**ENSRNOG00000063148 Ig-like domain-containing protein in Rattus norvegicus [A0A8I6AEV5]**

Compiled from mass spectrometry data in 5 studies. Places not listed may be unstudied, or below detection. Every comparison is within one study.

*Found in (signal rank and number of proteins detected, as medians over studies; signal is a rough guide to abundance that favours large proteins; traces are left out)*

- intestinal fluid	no. 29 of 480 (1 study)
- cerebrospinal fluid	no. 150 of 480 (1 study)
- cochlea	no. 880 of 2000 (1 study)
- trigeminal ganglion	no. 1800 of 4800 (1 study)

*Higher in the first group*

- 4 h after 13.5 min ischemia-reperfusion vs early time point, without preconditioning [left ventricular myocardium of adult male Sprague-Dawley rats]: 2.2-fold (n=8)

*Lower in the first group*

- ischemic preconditioning vs no preconditioning, 4 h after reperfusion from 13.5 min ischemia [left ventricular myocardium of adult male Sprague-Dawley rats]: 1.7-fold (n=8)